# Rattus norvegicus ENSRNOG00000070978, Large ribosomal subunit protein eL33

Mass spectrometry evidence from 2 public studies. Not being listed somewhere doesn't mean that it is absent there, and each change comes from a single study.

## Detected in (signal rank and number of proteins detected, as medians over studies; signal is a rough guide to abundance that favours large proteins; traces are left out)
- skeletal muscle | #510 of 3400 (1 study)
- lung | #720 of 5100 (1 study)
- bone marrow mesenchymal stromal cells | #4000 of 7300 (1 study)

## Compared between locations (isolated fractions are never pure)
- lung vs kidney [Rattus norvegicus]: 1.8-fold lower (n=4)